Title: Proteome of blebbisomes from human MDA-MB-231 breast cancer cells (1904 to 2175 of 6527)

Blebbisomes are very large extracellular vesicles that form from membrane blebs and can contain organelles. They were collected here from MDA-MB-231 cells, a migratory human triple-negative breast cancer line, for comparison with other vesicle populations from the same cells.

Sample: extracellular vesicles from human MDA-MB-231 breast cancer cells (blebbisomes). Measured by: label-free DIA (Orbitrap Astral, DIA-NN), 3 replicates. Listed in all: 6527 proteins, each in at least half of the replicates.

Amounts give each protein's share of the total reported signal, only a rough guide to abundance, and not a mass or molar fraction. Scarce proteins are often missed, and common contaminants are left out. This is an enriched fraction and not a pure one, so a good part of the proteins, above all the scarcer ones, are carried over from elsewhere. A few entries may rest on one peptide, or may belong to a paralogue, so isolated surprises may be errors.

rank	symbol	protein_name	amount (ppm)	known_location
1904	OCLN	Occludin	66	cell membrane and cell junction
1905	TMEM161A	Transmembrane protein 161A	65	membrane
1906	NIT2	Omega-amidase NIT2	65	cytoplasm
1907	CARM1	Histone-arginine methyltransferase CARM1	65	nucleus and cytoplasm
1908	DEK	Protein DEK	65	nucleus
1909	S100A8	Protein S100-A8	65	secreted and cytoplasm
1910	GSN	Gelsolin	65	cytoplasm and cytoskeleton
1911	SEMA4B	Semaphorin-4B	65	membrane
1912	LAMB1	Laminin subunit beta-1	65	secreted and extracellular space
1913	CST3	Cystatin-C	65	secreted
1914	TOP1	DNA topoisomerase 1	65	nucleus and nucleolus
1915	AAAS	Aladin	65	nucleus and nuclear pore complex
1916	UAP1	UDP-N-acetylhexosamine pyrophosphorylase	65	cytoplasm and cytosol
1917	KRTCAP2	Dolichyl-diphosphooligosaccharide--protein glycosyltransferase subunit KCP2	65	endoplasmic reticulum
1918	OSMR	Oncostatin-M-specific receptor subunit beta	65	membrane
1919	NANS	N-acetylneuraminate-9-phosphate synthase	64	
1920	CERK	Ceramide kinase	64	cytoplasm and cell membrane
1921	VMP1	Vacuole membrane protein 1	64	endoplasmic reticulum and cell membrane
1922	TUBAL3	Tubulin alpha chain-like 3	64	cytoplasm and cytoskeleton
1923	ALG1	Chitobiosyldiphosphodolichol beta-mannosyltransferase	64	endoplasmic reticulum
1924	MAP4K4	Mitogen-activated protein kinase kinase kinase kinase 4	64	cytoplasm
1925	PTPMT1	Phosphatidylglycerophosphatase and protein-tyrosine phosphatase 1	64	mitochondrion
1926	VAMP2	Vesicle-associated membrane protein 2	64	cytoplasmic vesicle and secretory vesicle
1927	CFL2	Cofilin-2	64	nucleus and cytoplasm
1928	MICB	MHC class I polypeptide-related sequence B	64	cell membrane
1929	TMPO	Lamina-associated polypeptide 2, isoform alpha	64	nucleus and chromosome
1930	RABGGTB	Geranylgeranyl transferase type-2 subunit beta	64	
1931	BET1L	BET1-like protein	64	Golgi
1932	TTYH3	Protein tweety homolog 3	64	cell membrane
1933	SLC25A40	Mitochondrial glutathione transporter SLC25A40	63	mitochondrion
1934	OVCA2	Esterase OVCA2	63	
1935	ABCB6	ATP-binding cassette sub-family B member 6	63	cell membrane and mitochondrion
1936	GNA15	Guanine nucleotide-binding protein subunit alpha-15	63	
1937	CD274	Programmed cell death 1 ligand 1	63	cell membrane and early endosome membrane
1938	PFKM	ATP-dependent 6-phosphofructokinase, muscle type	63	cytoplasm
1939	AASS	Alpha-aminoadipic semialdehyde synthase, mitochondrial	63	mitochondrion
1940	DHX29	ATP-dependent RNA helicase DHX29	63	cytoplasm
1941	ECHDC1	Ethylmalonyl-CoA decarboxylase	63	cytoplasm and cytosol
1942	EMC4	ER membrane protein complex subunit 4	63	endoplasmic reticulum
1943	ELP3	Elongator complex protein 3	63	cytoplasm and nucleus
1944	PDXK	Pyridoxal kinase	63	cytoplasm and cytosol
1945	ACAT2	Acetyl-CoA acetyltransferase, cytosolic	63	cytoplasm and cytosol
1946	DDHD1	Phospholipase DDHD1	63	cytoplasm
1947	FARP1	FERM, ARHGEF and pleckstrin domain-containing protein 1	63	cell membrane and synapse
1948	NDUFS4	NADH dehydrogenase [ubiquinone] iron-sulfur protein 4, mitochondrial	63	mitochondrion
1949	GPAT3	Glycerol-3-phosphate acyltransferase 3	63	endoplasmic reticulum
1950	BCAP29	B-cell receptor-associated protein 29	63	endoplasmic reticulum
1951	PLBD2	Putative phospholipase B-like 2	62	lysosome
1952	PFAS	Phosphoribosylformylglycinamidine synthase	62	cytoplasm
1953	PNPLA8	Calcium-independent phospholipase A2-gamma	62	endoplasmic reticulum and mitochondrion
1954	LMAN2L	VIP36-like protein	62	endoplasmic reticulum and Golgi
1955	SRSF1	Serine/arginine-rich splicing factor 1	62	cytoplasm and nucleus
1956	TUBB2A	Tubulin beta-2A chain	62	cytoplasm and cytoskeleton
1957	GGCX	Vitamin K-dependent gamma-carboxylase	62	endoplasmic reticulum
1958	IL10RB	Interleukin-10 receptor subunit beta	62	membrane
1959	MRPS5	Small ribosomal subunit protein uS5m	62	mitochondrion
1960	UBA6	Ubiquitin-like modifier-activating enzyme 6	62	
1961	RPL24	Large ribosomal subunit protein eL24	62	cytoplasm
1962	VPS29	Vacuolar protein sorting-associated protein 29	62	cytoplasm and membrane
1963	PTPN1	Tyrosine-protein phosphatase non-receptor type 1	62	endoplasmic reticulum
1964	ARAF	Serine/threonine-protein kinase A-Raf	62	
1965	TXLNA	Alpha-taxilin	62	
1966	FIS1	Mitochondrial fission 1 protein	61	mitochondrion and peroxisome
1967	EIF2B1	Translation initiation factor eIF2B subunit alpha	61	cytoplasm and cytosol
1968	MYL9	Myosin regulatory light polypeptide 9	61	cytoplasm and cytoskeleton
1969	NSFL1C	NSFL1 cofactor p47	61	nucleus and Golgi
1970	NDUFA12	NADH dehydrogenase [ubiquinone] 1 alpha subcomplex subunit 12	61	mitochondrion
1971	TMX4	Thioredoxin-related transmembrane protein 4	61	nucleus and endoplasmic reticulum
1972	UQCC3	Ubiquinol-cytochrome-c reductase complex assembly factor 3	61	mitochondrion
1973	U2AF2	Splicing factor U2AF 65 kDa subunit	61	nucleus
1974	EIF3I	Eukaryotic translation initiation factor 3 subunit I	61	cytoplasm
1975	RO60	RNA-binding protein RO60	61	cytoplasm
1976	MRPS30	Large ribosomal subunit protein mL65	61	mitochondrion
1977	PPP2R2A	Serine/threonine-protein phosphatase 2A 55 kDa regulatory subunit B alpha isoform	61	
1978	GLRX5	Glutaredoxin-related protein 5, mitochondrial	61	mitochondrion
1979	KIFBP	KIF-binding protein	61	cytoplasm and cytoskeleton
1980	POFUT1	GDP-fucose protein O-fucosyltransferase 1	61	endoplasmic reticulum
1981	TUBGCP3	Gamma-tubulin complex component 3	61	cytoplasm and cytoskeleton
1982	CMIP	C-Maf-inducing protein	61	nucleus and cytoplasm
1983	QPCTL	Glutaminyl-peptide cyclotransferase-like protein	61	Golgi
1984	AASDHPPT	L-aminoadipate-semialdehyde dehydrogenase-phosphopantetheinyl transferase	61	cytoplasm and cytosol
1985	DCUN1D3	DCN1-like protein 3	61	cell membrane and cytoplasm
1986	NRDC	Nardilysin	61	mitochondrion and cell projection
1987	TIMP1	Metalloproteinase inhibitor 1	61	secreted
1988	MRPS11	Small ribosomal subunit protein uS11m	61	mitochondrion
1989	PPP4R1	Serine/threonine-protein phosphatase 4 regulatory subunit 1	61	
1990	PLK1	Serine/threonine-protein kinase PLK1	61	nucleus and chromosome
1991	COL12A1	Collagen alpha-1(XII) chain	61	secreted and extracellular space
1992	ELAC2	Zinc phosphodiesterase ELAC protein 2	61	mitochondrion and nucleus
1993	NEU1	Sialidase-1	61	lysosome and cell membrane
1994	GEMIN5	Gem-associated protein 5	61	nucleus and nucleoplasm
1995	EIF4E	Eukaryotic translation initiation factor 4E	61	cytoplasm and p-body
1996	RPS27	Small ribosomal subunit protein eS27	61	cytoplasm and nucleus
1997	DPAGT1	UDP-N-acetylglucosamine--dolichyl-phosphate N-acetylglucosaminephosphotransferase	61	endoplasmic reticulum
1998	MAN2A1	Alpha-mannosidase 2	60	Golgi
1999	PTCD1	Pentatricopeptide repeat-containing protein 1, mitochondrial	60	mitochondrion
2000	TOP2A	DNA topoisomerase 2-alpha	60	cytoplasm and nucleus
2001	EXOC1	Exocyst complex component 1	60	midbody and midbody ring
2002	NOTCH1	Neurogenic locus notch homolog protein 1	60	cell membrane and late endosome membrane
2003	STXBP1	Syntaxin-binding protein 1	60	cytoplasm and cytosol
2004	SPART	Spartin	60	cytoplasm and midbody
2005	RBBP7	Histone-binding protein RBBP7	60	nucleus
2006	EIF2A	Eukaryotic translation initiation factor 2A	60	
2007	CLUH	Clustered mitochondria protein homolog	60	cytoplasm and cytoplasmic granule
2008	PRPF19	Pre-mRNA-processing factor 19	60	nucleus and nucleoplasm
2009	ALG9	Alpha-1,2-mannosyltransferase ALG9	60	endoplasmic reticulum
2010	INSR	Insulin receptor	60	cell membrane and late endosome
2011	ALDH6A1	Methylmalonate-semialdehyde/malonate-semialdehyde dehydrogenase [acylating], mitochondrial	60	mitochondrion
2012	DDAH1	N(G),N(G)-dimethylarginine dimethylaminohydrolase 1	60	
2013	STK24	Serine/threonine-protein kinase 24	60	cytoplasm and nucleus
2014	NCAPG	Condensin complex subunit 3	60	nucleus and cytoplasm
2015	LSM3	U6 snRNA-associated Sm-like protein LSm3	60	nucleus
2016	THOP1	Thimet oligopeptidase	60	cytoplasm
2017	ERH	Enhancer of rudimentary homolog	59	nucleus
2018	PFDN1	Prefoldin subunit 1	59	
2019	GCSH	Glycine cleavage system H protein, mitochondrial	59	mitochondrion
2020	ADRM1	Proteasomal ubiquitin receptor ADRM1	59	cytoplasm and nucleus
2021	SCYL1	N-terminal kinase-like protein	59	cytoplasm and cytoskeleton
2022	GCLM	Glutamate--cysteine ligase regulatory subunit	59	
2023	MMS19	MMS19 nucleotide excision repair protein homolog	59	nucleus and cytoplasm
2024	RPS21	Small ribosomal subunit protein eS21	59	cytoplasm and cytosol
2025	HMGB1	High mobility group protein B1	59	nucleus and chromosome
2026	PEA15	Astrocytic phosphoprotein PEA-15	59	cytoplasm
2027	EPS8L2	Epidermal growth factor receptor kinase substrate 8-like protein 2	59	cytoplasm and cell projection
2028	TAX1BP3	Tax1-binding protein 3	58	cytoplasm and nucleus
2029	CTSL	Procathepsin L	58	lysosome and apical cell membrane
2030	RAB29	Ras-related protein Rab-7L1	58	cell membrane and cytoplasm
2031	PFKL	ATP-dependent 6-phosphofructokinase, liver type	58	cytoplasm
2032	EXOC2	Exocyst complex component 2	58	midbody and midbody ring
2033	GNB4	Guanine nucleotide-binding protein subunit beta-4	58	
2034	DRG1	Developmentally-regulated GTP-binding protein 1	58	nucleus and cytoplasm
2035	TMEM258	Dolichyl-diphosphooligosaccharide--protein glycosyltransferase subunit TMEM258	58	membrane and endoplasmic reticulum
2036	ALAD	Delta-aminolevulinic acid dehydratase	58	cytoplasm and cytosol
2037	ERCC6L	DNA excision repair protein ERCC-6-like	58	chromosome and centromere
2038	CDC123	Translation initiation factor eIF2 assembly protein	58	cytoplasm
2039	GIPC1	PDZ domain-containing protein GIPC1	58	cytoplasm and membrane
2040	COASY	Bifunctional coenzyme A synthase	58	cytoplasm and mitochondrion
2041	CHID1	Chitinase domain-containing protein 1	58	secreted and lysosome
2042	FUS	RNA-binding protein FUS	58	nucleus
2043	NHLRC2	NHL repeat-containing protein 2	58	cytoplasm and cytosol
2044	MSMO1	Methylsterol monooxygenase 1	58	endoplasmic reticulum
2045	GALNT7	N-acetylgalactosaminyltransferase 7	58	Golgi
2046	UFM1	Ubiquitin-fold modifier 1	58	nucleus and cytoplasm
2047	ABHD6	Monoacylglycerol lipase ABHD6	58	late endosome membrane and lysosome
2048	ATP13A2	Polyamine-transporting ATPase 13A2	57	lysosome and late endosome membrane
2049	SMAD3	Mothers against decapentaplegic homolog 3	57	cytoplasm and nucleus
2050	ADPRS	ADP-ribosylhydrolase ARH3	57	nucleus and cytoplasm
2051	CSNK2A2	Casein kinase II subunit alpha'	57	nucleus and cytoplasm
2052	LPCAT1	Lysophosphatidylcholine acyltransferase 1	57	endoplasmic reticulum and Golgi
2053	BAG3	BAG family molecular chaperone regulator 3	57	nucleus and cytoplasm
2054	SOAT1	Sterol O-acyltransferase 1	57	endoplasmic reticulum
2055	NDUFC1	NADH dehydrogenase [ubiquinone] 1 subunit C1, mitochondrial	57	mitochondrion
2056	ACSL1	Long-chain-fatty-acid--CoA ligase 1	57	mitochondrion and peroxisome
2057	FXR1	RNA-binding protein FXR1	57	cytoplasm and cytoplasmic ribonucleoprotein granule
2058	ITGA1	Integrin alpha-1	57	membrane
2059	GMPS	GMP synthase [glutamine-hydrolyzing]	57	cytoplasm and cytosol
2060	DBR1	Lariat debranching enzyme	57	nucleus
2061	ADISSP	Adipose-secreted signaling protein	57	secreted
2062	CSK	Tyrosine-protein kinase CSK	57	cytoplasm and cell membrane
2063	VPS53	Vacuolar protein sorting-associated protein 53 homolog	57	Golgi and endosome membrane
2064	SLC25A29	Mitochondrial basic amino acids transporter	57	mitochondrion
2065	LPCAT3	Lysophospholipid acyltransferase 5	57	endoplasmic reticulum
2066	KDELR3	ER lumen protein-retaining receptor 3	57	endoplasmic reticulum and Golgi
2067	LRP12	Low-density lipoprotein receptor-related protein 12	57	membrane and coated pit
2068	SORD	Sorbitol dehydrogenase	57	mitochondrion and cell projection
2069	GSPT1	Eukaryotic peptide chain release factor GTP-binding subunit ERF3A	57	
2070	GNE	Bifunctional UDP-N-acetylglucosamine 2-epimerase/N-acetylmannosamine kinase	57	cytoplasm and cytosol
2071	TIPRL	TIP41-like protein	57	cytoplasm
2072	SLC26A2	Sulfate transporter	57	cell membrane and apical cell membrane
2073	DYNC1LI2	Cytoplasmic dynein 1 light intermediate chain 2	57	cytoplasm and cytoskeleton
2074	TGOLN2	Trans-Golgi network integral membrane protein 2	56	cell membrane and Golgi
2075	PEPD	Xaa-Pro dipeptidase	56	
2076	GNAI1	Guanine nucleotide-binding protein G(i) subunit alpha-1	56	nucleus and cytoplasm
2077	CNPY3	Protein canopy homolog 3	56	endoplasmic reticulum
2078	RUSF1	RUS family member 1	56	membrane
2079	DYNC1I2	Cytoplasmic dynein 1 intermediate chain 2	56	cytoplasm and cytoskeleton
2080	CNOT1	CCR4-NOT transcription complex subunit 1	56	cytoplasm and p-body
2081	TNFRSF21	Tumor necrosis factor receptor superfamily member 21	56	cell membrane
2082	RCN2	Reticulocalbin-2	56	endoplasmic reticulum
2083	SRP72	Signal recognition particle subunit SRP72	56	cytoplasm and endoplasmic reticulum
2084	PRPSAP2	Phosphoribosyl pyrophosphate synthase-associated protein 2	56	
2085	TPP1	Tripeptidyl-peptidase 1	56	lysosome and melanosome
2086	TRIP11	Thyroid receptor-interacting protein 11	56	Golgi and cytoplasm
2087	HTATIP2	Protein HTATIP2	56	cytoplasm
2088	MVB12A	Multivesicular body subunit 12A	56	cytoplasm and nucleus
2089	TGFBR1	TGF-beta receptor type-1	55	cell membrane and cell junction
2090	MRPS31	Small ribosomal subunit protein mS31	55	mitochondrion
2091	MPST	3-mercaptopyruvate sulfurtransferase	55	cytoplasm and mitochondrion
2092	VAMP7	Vesicle-associated membrane protein 7	55	cytoplasmic vesicle and secretory vesicle membrane
2093	CTDNEP1	CTD nuclear envelope phosphatase 1	55	endoplasmic reticulum and nucleus
2094	MON2	Protein MON2 homolog	55	early endosome membrane
2095	SPG7	Mitochondrial inner membrane m-AAA protease component paraplegin	55	mitochondrion
2096	FXN	Frataxin, mitochondrial	55	mitochondrion and cytoplasm
2097	PSMD9	26S proteasome non-ATPase regulatory subunit 9	55	
2098	ENPP4	Bis(5'-adenosyl)-triphosphatase ENPP4	55	cell membrane
2099	RFC5	Replication factor C subunit 5	55	nucleus
2100	RBMX	RNA-binding motif protein, X chromosome	55	nucleus
2101	RFC1	Replication factor C subunit 1	55	nucleus
2102	GCDH	Glutaryl-CoA dehydrogenase, mitochondrial	55	mitochondrion
2103	RAB5B	Ras-related protein Rab-5B	55	cell membrane and early endosome membrane
2104	NUDT3	Diphosphoinositol polyphosphate phosphohydrolase 1	55	cytoplasm and nucleus
2105	LNPK	Endoplasmic reticulum junction formation protein lunapark	55	endoplasmic reticulum
2106	ATG3	Ubiquitin-like-conjugating enzyme ATG3	55	cytoplasm
2107	RAB11B	Ras-related protein Rab-11B	55	recycling endosome membrane and cytoplasmic vesicle
2108	RPS26	Small ribosomal subunit protein eS26	55	cytoplasm and cytosol
2109	SMIM20	Small integral membrane protein 20	55	mitochondrion and secreted
2110	MTOR	Serine/threonine-protein kinase mTOR	55	lysosome and endoplasmic reticulum
2111	DDX1	ATP-dependent RNA helicase DDX1	55	nucleus and cytoplasm
2112	CCN2	CCN family member 2	55	secreted and extracellular space
2113	FASTKD5	FAST kinase domain-containing protein 5, mitochondrial	55	mitochondrion
2114	DPH5	Diphthine methyl ester synthase	55	
2115	RHOT2	Mitochondrial Rho GTPase 2	55	mitochondrion
2116	ANTXR1	Anthrax toxin receptor 1	55	cell membrane and cell projection
2117	MFAP3	Microfibril-associated glycoprotein 3	55	cell membrane
2118	GRB2	Growth factor receptor-bound protein 2	55	nucleus and cytoplasm
2119	TOR3A	Torsin-3A	55	cytoplasm and endoplasmic reticulum
2120	EXOC3	Exocyst complex component 3	55	cytoplasm and perinuclear region
2121	XPO7	Exportin-7	54	cytoplasm and nucleus
2122	ODR4	Protein odr-4 homolog	54	membrane
2123	IDH1	Isocitrate dehydrogenase [NADP] cytoplasmic	54	cytoplasm and cytosol
2124	TIAL1	Nucleolysin TIAR	54	nucleus and cytoplasm
2125	CAST	Calpastatin	54	
2126	OGA	Protein O-GlcNAcase	54	nucleus and cytoplasm
2127	GCA	Grancalcin	54	cytoplasm and cytoplasmic granule membrane
2128	SVIP	Small VCP/p97-interacting protein	54	membrane and smooth endoplasmic reticulum membrane
2129	TBC1D2	TBC1 domain family member 2A	54	cytoplasm and cytoplasmic vesicle
2130	ATRN	Attractin	54	cell membrane and secreted
2131	SLC12A9	Solute carrier family 12 member 9	54	cell membrane and lysosome
2132	SPNS1	Protein spinster homolog 1	54	lysosome and mitochondrion
2133	ISG15	Ubiquitin-like protein ISG15	54	cytoplasm and secreted
2134	CTSC	Dipeptidyl peptidase 1	54	lysosome
2135	MUL1	Mitochondrial ubiquitin ligase activator of NFKB 1	54	mitochondrion and peroxisome
2136	HEXA	Beta-hexosaminidase subunit alpha	54	lysosome
2137	PLPP3	Phospholipid phosphatase 3	54	cell membrane and basolateral cell membrane
2138	ISOC2	Isochorismatase domain-containing protein 2	54	cytoplasm and nucleus
2139	LRPAP1	Alpha-2-macroglobulin receptor-associated protein	54	rough endoplasmic reticulum lumen and endoplasmic reticulum
2140	LRBA	Lipopolysaccharide-responsive and beige-like anchor protein	54	cell membrane and endoplasmic reticulum
2141	HMOX2	Heme oxygenase 2	54	microsome membrane and endoplasmic reticulum
2142	MPV17L2	Mpv17-like protein 2	54	membrane and mitochondrion
2143	LRRC8C	Volume-regulated anion channel subunit LRRC8C	54	cell membrane and endoplasmic reticulum
2144	CDC42BPA	Serine/threonine-protein kinase MRCK alpha	54	cytoplasm and cell projection
2145	DBT	Lipoamide acyltransferase component of branched-chain alpha-keto acid dehydrogenase complex, mitochondrial	54	mitochondrion
2146	USP5	Ubiquitin carboxyl-terminal hydrolase 5	54	cytoplasm and stress granule
2147	YIPF6	Protein YIPF6	54	Golgi
2148	HLA-H	Putative HLA class I histocompatibility antigen, alpha chain H	53	cell membrane
2149	ACVR1	Activin receptor type-1	53	membrane
2150	SUMO1	Small ubiquitin-related modifier 1	53	nucleus and cytoplasm
2151	CUL9	Cullin-9	53	cytoplasm
2152	ABCB8	Mitochondrial potassium channel ATP-binding subunit	53	mitochondrion
2153	TFB2M	Dimethyladenosine transferase 2, mitochondrial	53	mitochondrion
2154	PTPRK	Receptor-type tyrosine-protein phosphatase kappa	53	cell junction and adherens junction
2155	PLOD2	Procollagen-lysine,2-oxoglutarate 5-dioxygenase 2	53	rough endoplasmic reticulum membrane
2156	ATP2C1	Calcium-transporting ATPase type 2C member 1	53	Golgi
2157	USO1	General vesicular transport factor p115	53	cytoplasm and cytosol
2158	AP3S1	AP-3 complex subunit sigma-1	53	Golgi and cytoplasmic vesicle membrane
2159	TMEM41B	Transmembrane protein 41B	53	endoplasmic reticulum and endomembrane system
2160	TEX264	Testis-expressed protein 264	53	endoplasmic reticulum and cytoplasmic vesicle
2161	TMEM87B	Transmembrane protein 87B	53	Golgi
2162	ANP32B	Acidic leucine-rich nuclear phosphoprotein 32 family member B	53	nucleus and cytoplasm
2163	EXT2	Exostosin-2	53	Golgi and endoplasmic reticulum
2164	HS2ST1	Heparan sulfate 2-O-sulfotransferase 1	53	Golgi
2165	GLT8D1	Glycosyltransferase 8 domain-containing protein 1	52	membrane
2166	AIP	AH receptor-interacting protein	52	cytoplasm
2167	NFKB2	Nuclear factor NF-kappa-B p100 subunit	52	nucleus and cytoplasm
2168	PFDN4	Prefoldin subunit 4	52	nucleus and cytoplasm
2169	UFSP2	Ufm1-specific protease 2	52	endoplasmic reticulum and cytoplasm
2170	NHERF2	Na(+)/H(+) exchange regulatory cofactor NHE-RF2	52	endomembrane system and nucleus
2171	PARP4	Protein mono-ADP-ribosyltransferase PARP4	52	cytoplasm and nucleus
2172	RRM1	Ribonucleoside-diphosphate reductase large subunit	52	cytoplasm
2173	LAMB3	Laminin subunit beta-3	52	secreted and extracellular space
2174	PDCD6	Programmed cell death protein 6	52	endoplasmic reticulum and cytoplasmic vesicle
2175	SCP2	Sterol carrier protein 2	52	peroxisome and cytoplasm